# RPL13 (60S ribosomal protein L13), Felis catus

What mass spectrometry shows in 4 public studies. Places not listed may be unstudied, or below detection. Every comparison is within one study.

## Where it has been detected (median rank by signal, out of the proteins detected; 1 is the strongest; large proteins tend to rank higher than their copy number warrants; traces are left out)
- connective tissue  no. 290 of 1800 (1 study)
- skeletal muscle  no. 340 of 2100 (1 study)
- adipose tissue  no. 150 of 350 (1 study)
- oocytes  no. 530 of 3200 (1 study)
- blood serum  no. 610 of 1600 (1 study)
- heart  no. 370 of 530 (1 study)